# Caenorhabditis elegans lmp-1 (LAMP family protein lmp-1)

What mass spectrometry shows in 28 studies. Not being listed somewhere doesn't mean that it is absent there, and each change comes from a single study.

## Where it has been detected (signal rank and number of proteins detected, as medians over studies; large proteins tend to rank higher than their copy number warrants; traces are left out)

- L4 larva | rank 160 of 6000 (1 study)
- whole body | rank 410 of 5100 (7 studies, 110 to 750)
- gravid adult | rank 410 of 3400 (1 study)
- larva | rank 470 of 3300 (1 study)
- intestine | rank 470 of 2100 (1 study)
- dauer larva | rank 580 of 3100 (1 study)
- whole organism | rank 640 of 3800 (7 studies, 250 to 1400)
- adult worm | rank 480 of 2100 (1 study)
- whole worm | rank 560 of 1400 (1 study)
- whole animal | rank 1200 of 4700 (4 studies, 870 to 2200)
- embryo | rank 800 of 1900 (1 study)
- young adult | rank 1600 of 4900 (3 studies, 760 to 1900)
- gonad | rank 1300 of 2500 (1 study)

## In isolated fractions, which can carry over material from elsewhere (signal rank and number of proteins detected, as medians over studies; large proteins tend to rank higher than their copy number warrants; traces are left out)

- L4 larva, mitochondria | rank 66 of 5900 (1 study)
- whole-animal lysate, insoluble fraction | rank 370 of 2700 (1 study)
- whole animal, polysomes | rank 420 of 2900 (1 study)
- whole-animal lysate, soluble fraction | rank 870 of 4000 (1 study)

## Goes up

- mobility class C vs mobility class A, in single whole aged Caenorhabditis elegans worms: 2.1-fold (n=10)
- mobility class C vs mobility class B, in single whole aged Caenorhabditis elegans worms: 2.3-fold (n=10)
- day 6 vs day 0, wild type, in insoluble protein aggregates from Caenorhabditis elegans: 2.3-fold (n=3)

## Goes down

- added Sip1 vs no added chaperone, in insoluble fraction of lysate from non-synchronized hsp-17 deletion Caenorhabditis elegans heated at 37 °C: 1.7-fold (n=4)
- day 5 vs day 1 of adulthood, wild type, in whole adult C. elegans worms: 1.6-fold (n=4)

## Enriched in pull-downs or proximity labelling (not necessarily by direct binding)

- GCN-1 pull-down vs N2 control, in GFP-Trap pull-downs from Caenorhabditis elegans: 2.9-fold (n=3)

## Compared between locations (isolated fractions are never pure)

- gonad vs intestine, single-worm tissue, in Caenorhabditis elegans: 7.8-fold lower (n=6)
- gonad vs intestine, tissue pooled from five worms, in Caenorhabditis elegans: 17-fold lower (n=4)
- gonad vs intestine, in Caenorhabditis elegans: 13-fold lower (n=3)